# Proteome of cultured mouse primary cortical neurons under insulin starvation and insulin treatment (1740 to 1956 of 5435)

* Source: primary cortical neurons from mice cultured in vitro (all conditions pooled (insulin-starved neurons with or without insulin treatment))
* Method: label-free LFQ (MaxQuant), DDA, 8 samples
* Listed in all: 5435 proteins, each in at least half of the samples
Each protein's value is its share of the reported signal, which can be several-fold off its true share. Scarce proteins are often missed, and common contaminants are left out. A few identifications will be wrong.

Gene,Amount (ppm),Found in
Srrm1,56,8/8
Pfdn4,56,8/8
Glrx5,56,8/8
Rcn1,56,8/8
Exoc3,56,8/8
Elp1,56,8/8
Naa15,56,8/8
Nup133,56,8/8
Sult4a1,56,8/8
Clptm1,56,8/8
Sf3a2,56,8/8
Bola2,56,8/8
Ppig,56,8/8
Ptpn9,56,8/8
Vcl,55,8/8
Ctcf,55,8/8
Kdelr2,55,8/8
Cops5,55,8/8
Bub3,55,8/8
Glo1,55,8/8
2410002F23Rik,55,8/8
Gba1,55,8/8
Twf1,54,8/8
Prpsap2,54,8/8
Cope,54,8/8
Hspa13,54,8/8
Eif4g3,54,8/8
Tmem256,54,6/8
Zfr,54,8/8
Eif2b4,54,8/8
Anapc5,54,8/8
Prkra,54,8/8
Zc2hc1a,54,8/8
Fnta,54,8/8
Ttll12,54,8/8
Emc8,54,8/8
Tmem245,54,8/8
Hectd4,54,8/8
Wdr37,54,8/8
Ppt1,54,8/8
Tcof1,54,8/8
Numa1,53,8/8
Brd3,53,8/8
Timm9,53,8/8
Sf1,53,8/8
Aldh6a1,53,8/8
Plrg1,53,8/8
Lamtor2,53,8/8
Tmem115,53,8/8
Elovl2,53,8/8
Phpt1,53,8/8
Akap12,53,8/8
Eif3k,53,8/8
Tmx3,53,8/8
Yipf5,53,8/8
Cul1,53,8/8
Nsg1,53,8/8
Copb2,53,8/8
Pitpnc1,53,8/8
Mlec,53,8/8
Ttn,53,8/8
Dapk1,53,8/8
Dnajb1,53,8/8
Sel1l,53,8/8
Slc25a10,53,8/8
Ipo11,52,8/8
Nnt,52,8/8
Naa10,52,8/8
Cops6,52,8/8
Vps28,52,8/8
Trp53i11,52,8/8
Xpo7,52,8/8
Bckdha,52,8/8
Slc8a1,52,8/8
Hnrnpul1,52,8/8
Prr12,52,4/8
Ppa2,52,8/8
Ncbp1,52,8/8
Msi1,52,8/8
Daam1,52,8/8
Smap1,52,8/8
Edil3,52,8/8
Rabgef1,52,8/8
Mvk,52,8/8
Synj1,52,8/8
Nid1,51,8/8
Ubap2l,51,8/8
Metap1,51,8/8
Ppm1a,51,8/8
Purb,51,8/8
Katnb1,51,8/8
Sacm1l,51,8/8
Fth1,51,8/8
Pcyt2,51,8/8
Stat2,51,8/8
Mesd,51,8/8
Stx16,51,8/8
Ndufaf2,51,8/8
Tspan3,51,8/8
Tsnax,51,8/8
Ogdhl,51,8/8
Homer1,51,8/8
Stmn3,51,8/8
Stk39,51,8/8
Dnajc13,51,8/8
Agfg1,51,8/8
Hs2st1,51,8/8
Hmgn3,51,8/8
Lsm4,51,8/8
Epb41,51,8/8
Kat7,51,8/8
Chmp4b,50,8/8
Scd2,50,8/8
Thnsl1,50,8/8
Dis3l2,50,8/8
Gstm5,50,8/8
Rdh14,50,8/8
Arpc5l,50,8/8
Bpnt2,50,8/8
Tusc3,50,8/8
Sltm,50,8/8
Timm44,50,8/8
Grk2,50,8/8
Slc35f1,50,8/8
Elp3,50,8/8
Txndc17,50,8/8
Ppfia2,50,8/8
Exoc1,50,8/8
Tmem97,50,8/8
Zzef1,50,8/8
Abca3,50,8/8
Tubb6,49,7/8
Ppm1e,49,8/8
Cplx1,49,8/8
Usp9x,49,8/8
Phf2,49,8/8
Atp1b3,49,8/8
Fabp3,49,8/8
Celf4,49,8/8
Tra2a,49,8/8
Strn4,49,8/8
Lzic,49,8/8
Oxsr1,49,8/8
Trim46,49,8/8
Gpc1,49,8/8
Atp6v1g2,49,8/8
Ttc3,49,8/8
Chid1,49,8/8
Ppme1,49,8/8
Lpcat1,49,8/8
Abcf1,49,8/8
Ntrk2,49,8/8
Sh2b1,49,8/8
Cul5,49,8/8
Gtpbp1,49,8/8
Pnpla8,49,8/8
Rpa1,48,8/8
Ube3a,48,8/8
Gm2a,48,8/8
Wdr5,48,8/8
Cops7b,48,8/8
Hras,48,8/8
Rab12,48,8/8
Acsl1,48,8/8
Ptprs,48,8/8
Napg,48,8/8
Polr2a,48,8/8
Lsm14b,48,8/8
Clic4,48,8/8
Anapc1,48,8/8
Lsm3,48,8/8
Ankrd44,48,8/8
Adk,48,8/8
Adap1,48,8/8
Rabgap1,48,8/8
Cherp,48,8/8
Ctif,48,8/8
Zranb2,48,8/8
Pcid2,48,8/8
Lta4h,48,8/8
Ppm1l,48,8/8
Jup,48,8/8
Acss1,48,8/8
Mphosph10,47,8/8
Drap1,47,8/8
Mylk,47,8/8
Nudt2,47,8/8
Ppef2,47,8/8
Glb1,47,8/8
Adprh,47,8/8
Agps,47,8/8
Znf22,47,8/8
Rbm6,47,8/8
Phf5a,47,8/8
Ccdc90b,47,8/8
Csnk2a2,47,8/8
Uso1,47,8/8
Arid1a,47,8/8
Dpp3,47,8/8
Rcc2,47,8/8
Exoc2,47,8/8
Nucks1,47,8/8
Ythdf2,47,8/8
Ubtf,46,8/8
Arglu1,46,8/8
Capn2,46,8/8
Mrpl45,46,8/8
Mat2a,46,8/8
Wdfy1,46,8/8
Rbx1,46,8/8
Pds5b,46,8/8
Edc4,46,8/8
Sms,46,8/8
Uba2,46,8/8
Ube4b,46,8/8
Rbm5,46,8/8
Cfap157,45,8/8